## Bacillus subtilis ykfA – Probable murein peptide carboxypeptidase

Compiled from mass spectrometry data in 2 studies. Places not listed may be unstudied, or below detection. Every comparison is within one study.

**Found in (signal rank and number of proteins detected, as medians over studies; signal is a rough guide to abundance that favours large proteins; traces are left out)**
pellicle biofilm  rank 1400 of 2500 (1 study)

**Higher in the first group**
20 h vs 8 h of biofilm growth [pellicle biofilm of Bacillus subtilis NCIB 3610]: 2.1x (n=3)
32 h vs 8 h of biofilm growth [pellicle biofilm of Bacillus subtilis NCIB 3610]: 4.5x (n=3)

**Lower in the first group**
ymcA deletion vs wild type, before heat shock [Bacillus subtilis cultures grown in LB medium at 37 °C]: 5.9x (n=3)